CDKB1-1 Cyclin-dependent kinase B1-1, Arabidopsis thaliana

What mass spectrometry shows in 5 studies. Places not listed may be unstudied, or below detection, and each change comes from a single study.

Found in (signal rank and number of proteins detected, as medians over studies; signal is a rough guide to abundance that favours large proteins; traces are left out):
  cultured cells; no. 1700 of 3500 (1 study)
  cell suspension culture; no. 2900 of 4800 (1 study)
  whole plant; no. 6700 of 10000 (1 study)

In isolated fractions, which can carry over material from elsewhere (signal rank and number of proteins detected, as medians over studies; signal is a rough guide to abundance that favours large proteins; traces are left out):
  cultured cells, clathrin-coated vesicles; no. 760 of 3400 (1 study)
  cell suspension culture, soluble fraction; no. 1700 of 6000 (1 study)